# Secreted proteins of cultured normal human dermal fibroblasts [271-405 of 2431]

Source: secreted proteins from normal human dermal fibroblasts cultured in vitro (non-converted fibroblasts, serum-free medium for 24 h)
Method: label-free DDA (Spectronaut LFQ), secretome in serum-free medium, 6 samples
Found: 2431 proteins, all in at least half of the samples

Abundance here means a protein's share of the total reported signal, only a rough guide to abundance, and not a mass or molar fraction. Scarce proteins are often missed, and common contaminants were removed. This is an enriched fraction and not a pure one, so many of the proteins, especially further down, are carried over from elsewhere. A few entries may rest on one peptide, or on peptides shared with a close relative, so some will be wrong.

{"rank": 271, "gene": "ACLY", "accession": "P53396", "protein_name": "ATP-citrate synthase", "amount (%)": 0.076, "known_location": "cytoplasm and cytosol"}
{"rank": 272, "gene": "ASL", "accession": "P04424", "protein_name": "Argininosuccinate lyase", "amount (%)": 0.076, "known_location": ""}
{"rank": 273, "gene": "AKR1B1", "accession": "P15121", "protein_name": "Aldo-keto reductase family 1 member B1", "amount (%)": 0.076, "known_location": "cytoplasm"}
{"rank": 274, "gene": "GLO1", "accession": "Q04760", "protein_name": "Lactoylglutathione lyase", "amount (%)": 0.075, "known_location": ""}
{"rank": 275, "gene": "NAPA", "accession": "P54920", "protein_name": "Alpha-soluble NSF attachment protein", "amount (%)": 0.074, "known_location": "cell membrane"}
{"rank": 276, "gene": "TLN1", "accession": "Q9Y490", "protein_name": "Talin-1", "amount (%)": 0.074, "known_location": "cell projection and ruffle membrane"}
{"rank": 277, "gene": "WDR1", "accession": "O75083", "protein_name": "WD repeat-containing protein 1", "amount (%)": 0.073, "known_location": "cytoplasm and cytoskeleton"}
{"rank": 278, "gene": "FBLN2", "accession": "P98095", "protein_name": "Fibulin-2", "amount (%)": 0.073, "known_location": "secreted and extracellular space"}
{"rank": 279, "gene": "TUBB3", "accession": "Q13509", "protein_name": "Tubulin beta-3 chain", "amount (%)": 0.073, "known_location": "cytoplasm and cytoskeleton"}
{"rank": 280, "gene": "LASP1", "accession": "Q14847", "protein_name": "LIM and SH3 domain protein 1", "amount (%)": 0.072, "known_location": "cytoplasm and cell cortex"}
{"rank": 281, "gene": "SH3BGRL3", "accession": "Q9H299", "protein_name": "SH3 domain-binding glutamic acid-rich-like protein 3", "amount (%)": 0.072, "known_location": "cytoplasm and cytosol"}
{"rank": 282, "gene": "MAP4", "accession": "P27816", "protein_name": "Microtubule-associated protein 4", "amount (%)": 0.072, "known_location": "cytoplasm and cytoskeleton"}
{"rank": 283, "gene": "HNRNPA1", "accession": "P09651", "protein_name": "Heterogeneous nuclear ribonucleoprotein A1", "amount (%)": 0.072, "known_location": "nucleus and cytoplasm"}
{"rank": 284, "gene": "CLIC1", "accession": "O00299", "protein_name": "Chloride intracellular channel protein 1", "amount (%)": 0.072, "known_location": "nucleus and cytoplasm"}
{"rank": 285, "gene": "ACOT7", "accession": "O00154", "protein_name": "Cytosolic acyl coenzyme A thioester hydrolase", "amount (%)": 0.071, "known_location": "cytoplasm and cytosol"}
{"rank": 286, "gene": "UBE2V2", "accession": "Q15819", "protein_name": "Ubiquitin-conjugating enzyme E2 variant 2", "amount (%)": 0.071, "known_location": ""}
{"rank": 287, "gene": "CORO1C", "accession": "Q9ULV4", "protein_name": "Coronin-1C", "amount (%)": 0.071, "known_location": "cell membrane and cell projection"}
{"rank": 288, "gene": "UGP2", "accession": "Q16851", "protein_name": "UTP--glucose-1-phosphate uridylyltransferase", "amount (%)": 0.071, "known_location": "cytoplasm"}
{"rank": 289, "gene": "TALDO1", "accession": "P37837", "protein_name": "Transaldolase", "amount (%)": 0.07, "known_location": "nucleus and cytoplasm"}
{"rank": 290, "gene": "SARS1", "accession": "P49591", "protein_name": "Serine--tRNA ligase, cytoplasmic", "amount (%)": 0.07, "known_location": "cytoplasm and nucleus"}
{"rank": 291, "gene": "COL18A1", "accession": "P39060", "protein_name": "Collagen alpha-1(XVIII) chain", "amount (%)": 0.069, "known_location": "secreted and extracellular space"}
{"rank": 292, "gene": "CAPZA2", "accession": "P47755", "protein_name": "F-actin-capping protein subunit alpha-2", "amount (%)": 0.069, "known_location": ""}
{"rank": 293, "gene": "RTN4", "accession": "Q9NQC3", "protein_name": "Reticulon-4", "amount (%)": 0.069, "known_location": "endoplasmic reticulum and cell membrane"}
{"rank": 294, "gene": "RAD23B", "accession": "P54727", "protein_name": "UV excision repair protein RAD23 homolog B", "amount (%)": 0.068, "known_location": "nucleus and cytoplasm"}
{"rank": 295, "gene": "MXRA8", "accession": "Q9BRK3", "protein_name": "Matrix remodeling-associated protein 8", "amount (%)": 0.068, "known_location": "cell membrane and cell junction"}
{"rank": 296, "gene": "SEPTIN11", "accession": "Q9NVA2", "protein_name": "Septin-11", "amount (%)": 0.068, "known_location": "cytoplasm and cytoskeleton"}
{"rank": 297, "gene": "CMPK1", "accession": "P30085", "protein_name": "UMP-CMP kinase", "amount (%)": 0.067, "known_location": "nucleus and cytoplasm"}
{"rank": 298, "gene": "PARK7", "accession": "Q99497", "protein_name": "Parkinson disease protein 7", "amount (%)": 0.066, "known_location": "cell membrane and cytoplasm"}
{"rank": 299, "gene": "ARF3/ARF1", "accession": "P61204", "protein_name": "ADP-ribosylation factor 3", "amount (%)": 0.066, "known_location": "Golgi and cytoplasm"}
{"rank": 300, "gene": "PSMB1", "accession": "P20618", "protein_name": "Proteasome subunit beta type-1", "amount (%)": 0.065, "known_location": "cytoplasm and nucleus"}
{"rank": 301, "gene": "AKR1C2", "accession": "P52895", "protein_name": "Aldo-keto reductase family 1 member C2", "amount (%)": 0.065, "known_location": "cytoplasm and cytosol"}
{"rank": 302, "gene": "PRDX5", "accession": "P30044", "protein_name": "Peroxiredoxin-5, mitochondrial", "amount (%)": 0.065, "known_location": "mitochondrion and cytoplasm"}
{"rank": 303, "gene": "INHBA", "accession": "P08476", "protein_name": "Inhibin beta A chain", "amount (%)": 0.065, "known_location": "secreted"}
{"rank": 304, "gene": "PSMA1", "accession": "P25786", "protein_name": "Proteasome subunit alpha type-1", "amount (%)": 0.065, "known_location": "cytoplasm and nucleus"}
{"rank": 305, "gene": "SPOCK1", "accession": "Q08629", "protein_name": "Testican-1", "amount (%)": 0.065, "known_location": "secreted and extracellular space"}
{"rank": 306, "gene": "MDH2", "accession": "P40926", "protein_name": "Malate dehydrogenase, mitochondrial", "amount (%)": 0.065, "known_location": "mitochondrion"}
{"rank": 307, "gene": "CPQ", "accession": "Q9Y646", "protein_name": "Carboxypeptidase Q", "amount (%)": 0.064, "known_location": "endoplasmic reticulum and Golgi"}
{"rank": 308, "gene": "RPL5", "accession": "P46777", "protein_name": "Large ribosomal subunit protein uL18", "amount (%)": 0.064, "known_location": "cytoplasm and nucleus"}
{"rank": 309, "gene": "SERPINF1", "accession": "P36955", "protein_name": "Pigment epithelium-derived factor", "amount (%)": 0.064, "known_location": "secreted and melanosome"}
{"rank": 310, "gene": "FABP3", "accession": "P05413", "protein_name": "Fatty acid-binding protein, heart", "amount (%)": 0.063, "known_location": "cytoplasm"}
{"rank": 311, "gene": "FKBP10", "accession": "Q96AY3", "protein_name": "Peptidyl-prolyl cis-trans isomerase FKBP10", "amount (%)": 0.063, "known_location": "endoplasmic reticulum"}
{"rank": 312, "gene": "LRP1", "accession": "Q07954", "protein_name": "Prolow-density lipoprotein receptor-related protein 1", "amount (%)": 0.062, "known_location": "cell membrane and membrane"}
{"rank": 313, "gene": "ACTR1A", "accession": "P61163", "protein_name": "Alpha-centractin", "amount (%)": 0.062, "known_location": "cytoplasm and cytoskeleton"}
{"rank": 314, "gene": "MAP1LC3B2/MAP1LC3B", "accession": "A6NCE7", "protein_name": "Microtubule-associated protein 1 light chain 3 beta 2", "amount (%)": 0.062, "known_location": "cytoplasmic vesicle and autophagosome membrane"}
{"rank": 315, "gene": "MMP12", "accession": "P39900", "protein_name": "Macrophage metalloelastase", "amount (%)": 0.062, "known_location": "secreted and extracellular space"}
{"rank": 316, "gene": "DAG1", "accession": "Q14118", "protein_name": "Dystroglycan 1", "amount (%)": 0.061, "known_location": "secreted and extracellular space"}
{"rank": 317, "gene": "CAV1", "accession": "Q03135", "protein_name": "Caveolin-1", "amount (%)": 0.061, "known_location": "Golgi and cell membrane"}
{"rank": 318, "gene": "SERPINB2", "accession": "P05120", "protein_name": "Plasminogen activator inhibitor 2", "amount (%)": 0.061, "known_location": "cytoplasm and secreted"}
{"rank": 319, "gene": "PDLIM7", "accession": "Q9NR12", "protein_name": "PDZ and LIM domain protein 7", "amount (%)": 0.061, "known_location": "cytoplasm and cytoskeleton"}
{"rank": 320, "gene": "PRDX3", "accession": "P30048", "protein_name": "Thioredoxin-dependent peroxide reductase, mitochondrial", "amount (%)": 0.061, "known_location": "mitochondrion and cytoplasm"}
{"rank": 321, "gene": "RPSA", "accession": "P08865", "protein_name": "Small ribosomal subunit protein uS2", "amount (%)": 0.061, "known_location": "cell membrane and cytoplasm"}
{"rank": 322, "gene": "SRPX", "accession": "P78539", "protein_name": "Sushi repeat-containing protein SRPX", "amount (%)": 0.061, "known_location": "cell surface"}
{"rank": 323, "gene": "ARHGDIA", "accession": "P52565", "protein_name": "Rho GDP-dissociation inhibitor 1", "amount (%)": 0.061, "known_location": "cytoplasm"}
{"rank": 324, "gene": "ARPC2", "accession": "O15144", "protein_name": "Actin-related protein 2/3 complex subunit 2", "amount (%)": 0.06, "known_location": "cytoplasm and cytoskeleton"}
{"rank": 325, "gene": "LAMB2", "accession": "P55268", "protein_name": "Laminin subunit beta-2", "amount (%)": 0.06, "known_location": "secreted and extracellular space"}
{"rank": 326, "gene": "C4A", "accession": "P0C0L4", "protein_name": "Complement C4-A", "amount (%)": 0.06, "known_location": "secreted and synapse"}
{"rank": 327, "gene": "VEGFC", "accession": "P49767", "protein_name": "Vascular endothelial growth factor C", "amount (%)": 0.06, "known_location": "secreted"}
{"rank": 328, "gene": "GLB1", "accession": "P16278", "protein_name": "Beta-galactosidase", "amount (%)": 0.06, "known_location": "lysosome and cytoplasm"}
{"rank": 329, "gene": "FUCA2", "accession": "Q9BTY2", "protein_name": "Plasma alpha-L-fucosidase", "amount (%)": 0.059, "known_location": "secreted"}
{"rank": 330, "gene": "CAPNS1", "accession": "P04632", "protein_name": "Calpain small subunit 1", "amount (%)": 0.059, "known_location": "cytoplasm and cell membrane"}
{"rank": 331, "gene": "ADAM10", "accession": "O14672", "protein_name": "Disintegrin and metalloproteinase domain-containing protein 10", "amount (%)": 0.059, "known_location": "cell membrane and Golgi"}
{"rank": 332, "gene": "RARRES2", "accession": "Q99969", "protein_name": "Retinoic acid receptor responder protein 2", "amount (%)": 0.059, "known_location": "secreted"}
{"rank": 333, "gene": "PSMD1", "accession": "Q99460", "protein_name": "26S proteasome non-ATPase regulatory subunit 1", "amount (%)": 0.059, "known_location": ""}
{"rank": 334, "gene": "MASP1", "accession": "P48740", "protein_name": "Mannan-binding lectin serine protease 1", "amount (%)": 0.059, "known_location": "secreted"}
{"rank": 335, "gene": "DPP4", "accession": "P27487", "protein_name": "Dipeptidyl peptidase 4", "amount (%)": 0.059, "known_location": "secreted and cell membrane"}
{"rank": 336, "gene": "ABI3BP", "accession": "Q7Z7G0", "protein_name": "Target of Nesh-SH3", "amount (%)": 0.059, "known_location": "secreted"}
{"rank": 337, "gene": "MFGE8", "accession": "Q08431", "protein_name": "Lactadherin", "amount (%)": 0.058, "known_location": "membrane and secreted"}
{"rank": 338, "gene": "EHD2", "accession": "Q9NZN4", "protein_name": "EH domain-containing protein 2", "amount (%)": 0.058, "known_location": "cell membrane and membrane"}
{"rank": 339, "gene": "PSMA6", "accession": "P60900", "protein_name": "Proteasome subunit alpha type-6", "amount (%)": 0.058, "known_location": "cytoplasm and nucleus"}
{"rank": 340, "gene": "MAP1B", "accession": "P46821", "protein_name": "Microtubule-associated protein 1B", "amount (%)": 0.058, "known_location": "cytoplasm and cytoskeleton"}
{"rank": 341, "gene": "FKBP9", "accession": "O95302", "protein_name": "Peptidyl-prolyl cis-trans isomerase FKBP9", "amount (%)": 0.058, "known_location": "endoplasmic reticulum"}
{"rank": 342, "gene": "NRP1", "accession": "O14786", "protein_name": "Neuropilin-1", "amount (%)": 0.057, "known_location": "secreted and mitochondrion"}
{"rank": 343, "gene": "ATP6V1B2", "accession": "P21281", "protein_name": "V-type proton ATPase subunit B, brain isoform", "amount (%)": 0.057, "known_location": "apical cell membrane and melanosome"}
{"rank": 344, "gene": "NEU1", "accession": "Q99519", "protein_name": "Sialidase-1", "amount (%)": 0.057, "known_location": "lysosome and cell membrane"}
{"rank": 345, "gene": "NT5E", "accession": "P21589", "protein_name": "5'-nucleotidase", "amount (%)": 0.057, "known_location": "cell membrane"}
{"rank": 346, "gene": "TNFRSF11B", "accession": "O00300", "protein_name": "Tumor necrosis factor receptor superfamily member 11B", "amount (%)": 0.057, "known_location": "secreted"}
{"rank": 347, "gene": "AHNAK2", "accession": "Q8IVF2", "protein_name": "Protein AHNAK2", "amount (%)": 0.056, "known_location": "nucleus"}
{"rank": 348, "gene": "DDAH1", "accession": "O94760", "protein_name": "N(G),N(G)-dimethylarginine dimethylaminohydrolase 1", "amount (%)": 0.056, "known_location": ""}
{"rank": 349, "gene": "AKR1C3", "accession": "P42330", "protein_name": "Aldo-keto reductase family 1 member C3", "amount (%)": 0.056, "known_location": "cytoplasm"}
{"rank": 350, "gene": "GREM1", "accession": "O60565", "protein_name": "Gremlin-1", "amount (%)": 0.056, "known_location": "secreted"}
{"rank": 351, "gene": "PABPC1", "accession": "P11940", "protein_name": "Polyadenylate-binding protein 1", "amount (%)": 0.056, "known_location": "cytoplasm and stress granule"}
{"rank": 352, "gene": "PSMB5", "accession": "P28074", "protein_name": "Proteasome subunit beta type-5", "amount (%)": 0.056, "known_location": "cytoplasm and nucleus"}
{"rank": 353, "gene": "CAP1", "accession": "Q01518", "protein_name": "Adenylyl cyclase-associated protein 1", "amount (%)": 0.056, "known_location": "cell membrane"}
{"rank": 354, "gene": "CPXM2", "accession": "Q8N436", "protein_name": "Inactive carboxypeptidase-like protein X2", "amount (%)": 0.055, "known_location": "secreted"}
{"rank": 355, "gene": "DPP7", "accession": "Q9UHL4", "protein_name": "Dipeptidyl peptidase 2", "amount (%)": 0.055, "known_location": "lysosome and cytoplasmic vesicle"}
{"rank": 356, "gene": "SPTBN1", "accession": "Q01082", "protein_name": "Spectrin beta chain, non-erythrocytic 1", "amount (%)": 0.055, "known_location": "cytoplasm and cytoskeleton"}
{"rank": 357, "gene": "DCTN2", "accession": "Q13561", "protein_name": "Dynactin subunit 2", "amount (%)": 0.055, "known_location": "cytoplasm and cytoskeleton"}
{"rank": 358, "gene": "GANAB", "accession": "Q14697", "protein_name": "Neutral alpha-glucosidase AB", "amount (%)": 0.055, "known_location": "endoplasmic reticulum and Golgi"}
{"rank": 359, "gene": "ARPC4", "accession": "P59998", "protein_name": "Actin-related protein 2/3 complex subunit 4", "amount (%)": 0.055, "known_location": "cytoplasm and cytoskeleton"}
{"rank": 360, "gene": "LGMN", "accession": "Q99538", "protein_name": "Legumain", "amount (%)": 0.055, "known_location": "lysosome"}
{"rank": 361, "gene": "SRPX2", "accession": "O60687", "protein_name": "Sushi repeat-containing protein SRPX2", "amount (%)": 0.054, "known_location": "secreted and cytoplasm"}
{"rank": 362, "gene": "CCT8", "accession": "P50990", "protein_name": "T-complex protein 1 subunit theta", "amount (%)": 0.054, "known_location": "cytoplasm and cytoskeleton"}
{"rank": 363, "gene": "RPS4X", "accession": "P62701", "protein_name": "Small ribosomal subunit protein eS4, X isoform", "amount (%)": 0.054, "known_location": "cytoplasm and nucleus"}
{"rank": 364, "gene": "CUTA", "accession": "O60888", "protein_name": "Protein CutA", "amount (%)": 0.054, "known_location": ""}
{"rank": 365, "gene": "CLU", "accession": "P10909", "protein_name": "Clusterin", "amount (%)": 0.054, "known_location": "secreted and cytoplasm"}
{"rank": 366, "gene": "HNRNPC", "accession": "P07910", "protein_name": "Heterogeneous nuclear ribonucleoproteins C1/C2", "amount (%)": 0.053, "known_location": "nucleus"}
{"rank": 367, "gene": "CTHRC1", "accession": "Q96CG8", "protein_name": "Collagen triple helix repeat-containing protein 1", "amount (%)": 0.053, "known_location": "secreted and extracellular space"}
{"rank": 368, "gene": "SET", "accession": "Q01105", "protein_name": "Protein SET", "amount (%)": 0.052, "known_location": "cytoplasm and cytosol"}
{"rank": 369, "gene": "MIF", "accession": "P14174", "protein_name": "Macrophage migration inhibitory factor", "amount (%)": 0.052, "known_location": "secreted and cytoplasm"}
{"rank": 370, "gene": "LIPA", "accession": "P38571", "protein_name": "Lysosomal acid lipase/cholesteryl ester hydrolase", "amount (%)": 0.051, "known_location": "lysosome"}
{"rank": 371, "gene": "PLOD2", "accession": "O00469", "protein_name": "Procollagen-lysine,2-oxoglutarate 5-dioxygenase 2", "amount (%)": 0.051, "known_location": "rough endoplasmic reticulum membrane"}
{"rank": 372, "gene": "PSMA3", "accession": "P25788", "protein_name": "Proteasome subunit alpha type-3", "amount (%)": 0.051, "known_location": "cytoplasm and nucleus"}
{"rank": 373, "gene": "ADAMTSL1", "accession": "Q8N6G6", "protein_name": "ADAMTS-like protein 1", "amount (%)": 0.05, "known_location": "secreted and extracellular space"}
{"rank": 374, "gene": "MARCKS", "accession": "P29966", "protein_name": "Myristoylated alanine-rich C-kinase substrate", "amount (%)": 0.05, "known_location": "cell membrane and cytoplasm"}
{"rank": 375, "gene": "CTSF", "accession": "Q9UBX1", "protein_name": "Cathepsin F", "amount (%)": 0.05, "known_location": "lysosome"}
{"rank": 376, "gene": "BTD", "accession": "P43251", "protein_name": "Biotinidase", "amount (%)": 0.05, "known_location": "secreted and extracellular space"}
{"rank": 377, "gene": "MCFD2", "accession": "Q8NI22", "protein_name": "Multiple coagulation factor deficiency protein 2", "amount (%)": 0.05, "known_location": "endoplasmic reticulum and Golgi"}
{"rank": 378, "gene": "KANK2", "accession": "Q63ZY3", "protein_name": "KN motif and ankyrin repeat domain-containing protein 2", "amount (%)": 0.05, "known_location": "cytoplasm and mitochondrion"}
{"rank": 379, "gene": "MAPRE1", "accession": "Q15691", "protein_name": "Microtubule-associated protein RP/EB family member 1", "amount (%)": 0.05, "known_location": "cytoplasm and cytoskeleton"}
{"rank": 380, "gene": "HMCN1", "accession": "Q96RW7", "protein_name": "Hemicentin-1", "amount (%)": 0.05, "known_location": "secreted and extracellular space"}
{"rank": 381, "gene": "ANXA4", "accession": "P09525", "protein_name": "Annexin A4", "amount (%)": 0.05, "known_location": "zymogen granule membrane"}
{"rank": 382, "gene": "STC2", "accession": "O76061", "protein_name": "Stanniocalcin-2", "amount (%)": 0.049, "known_location": "secreted"}
{"rank": 383, "gene": "FDPS", "accession": "P14324", "protein_name": "Farnesyl pyrophosphate synthase", "amount (%)": 0.049, "known_location": "cytoplasm"}
{"rank": 384, "gene": "RRBP1", "accession": "Q9P2E9", "protein_name": "Ribosome-binding protein 1", "amount (%)": 0.049, "known_location": "endoplasmic reticulum"}
{"rank": 385, "gene": "ARPC3", "accession": "O15145", "protein_name": "Actin-related protein 2/3 complex subunit 3", "amount (%)": 0.049, "known_location": "cytoplasm and cytoskeleton"}
{"rank": 386, "gene": "PGD", "accession": "P52209", "protein_name": "6-phosphogluconate dehydrogenase, decarboxylating", "amount (%)": 0.049, "known_location": "cytoplasm"}
{"rank": 387, "gene": "UBE2N", "accession": "P61088", "protein_name": "Ubiquitin-conjugating enzyme E2 N", "amount (%)": 0.049, "known_location": "nucleus and cytoplasm"}
{"rank": 388, "gene": "FKBP3", "accession": "Q00688", "protein_name": "Peptidyl-prolyl cis-trans isomerase FKBP3", "amount (%)": 0.049, "known_location": "nucleus"}
{"rank": 389, "gene": "INA", "accession": "Q16352", "protein_name": "Alpha-internexin", "amount (%)": 0.049, "known_location": ""}
{"rank": 390, "gene": "H2AC4/H2AC11/H2AC7/…", "accession": "P04908", "protein_name": "Histone H2A type 1-B/E", "amount (%)": 0.049, "known_location": "nucleus and chromosome"}
{"rank": 391, "gene": "SMPD1", "accession": "P17405", "protein_name": "Sphingomyelin phosphodiesterase", "amount (%)": 0.049, "known_location": "lysosome and lipid droplet"}
{"rank": 392, "gene": "CAND1", "accession": "Q86VP6", "protein_name": "Cullin-associated NEDD8-dissociated protein 1", "amount (%)": 0.048, "known_location": "cytoplasm and nucleus"}
{"rank": 393, "gene": "PSAT1", "accession": "Q9Y617", "protein_name": "Phosphoserine aminotransferase", "amount (%)": 0.048, "known_location": ""}
{"rank": 394, "gene": "HSPA4", "accession": "P34932", "protein_name": "Heat shock 70 kDa protein 4", "amount (%)": 0.048, "known_location": "cytoplasm"}
{"rank": 395, "gene": "THY1", "accession": "P04216", "protein_name": "Thy-1 membrane glycoprotein", "amount (%)": 0.048, "known_location": "cell membrane"}
{"rank": 396, "gene": "ARPC5", "accession": "O15511", "protein_name": "Actin-related protein 2/3 complex subunit 5", "amount (%)": 0.047, "known_location": "cytoplasm and cytoskeleton"}
{"rank": 397, "gene": "MOXD1", "accession": "Q6UVY6", "protein_name": "DBH-like monooxygenase protein 1", "amount (%)": 0.047, "known_location": "endoplasmic reticulum"}
{"rank": 398, "gene": "CAPZA1", "accession": "P52907", "protein_name": "F-actin-capping protein subunit alpha-1", "amount (%)": 0.047, "known_location": "cytoplasm and cytoskeleton"}
{"rank": 399, "gene": "PSMA4", "accession": "P25789", "protein_name": "Proteasome subunit alpha type-4", "amount (%)": 0.047, "known_location": "cytoplasm and nucleus"}
{"rank": 400, "gene": "ATP6V1A", "accession": "P38606", "protein_name": "V-type proton ATPase catalytic subunit A", "amount (%)": 0.047, "known_location": "cytoplasm and cytosol"}
{"rank": 401, "gene": "PPP2R1A", "accession": "P30153", "protein_name": "Serine/threonine-protein phosphatase 2A 65 kDa regulatory subunit A alpha isoform", "amount (%)": 0.047, "known_location": "cytoplasm and nucleus"}
{"rank": 402, "gene": "SNX18", "accession": "Q96RF0", "protein_name": "Sorting nexin-18", "amount (%)": 0.046, "known_location": "endomembrane system and endosome membrane"}
{"rank": 403, "gene": "PSMB4", "accession": "P28070", "protein_name": "Proteasome subunit beta type-4", "amount (%)": 0.046, "known_location": "cytoplasm and nucleus"}
{"rank": 404, "gene": "S100A10", "accession": "P60903", "protein_name": "Protein S100-A10", "amount (%)": 0.046, "known_location": ""}
{"rank": 405, "gene": "HK1", "accession": "P19367", "protein_name": "Hexokinase-1", "amount (%)": 0.046, "known_location": "mitochondrion and cytoplasm"}